Title: Macaca fascicularis ACO2, Aconitate hydratase, mitochondrial

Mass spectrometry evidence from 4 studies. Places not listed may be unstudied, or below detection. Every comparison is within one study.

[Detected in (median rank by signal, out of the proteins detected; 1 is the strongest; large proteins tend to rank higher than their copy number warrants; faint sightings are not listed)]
  sperm — no. 7 of 1500 (1 study)
  cerebral cortex — no. 41 of 5300 (1 study)
  spinal cord — no. 57 of 5200 (1 study)
  liver — no. 490 of 4300 (1 study)

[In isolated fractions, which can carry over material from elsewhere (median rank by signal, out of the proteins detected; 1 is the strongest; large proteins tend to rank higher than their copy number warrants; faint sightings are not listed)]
  cerebral cortex, synaptosomes — no. 17 of 7900 (1 study)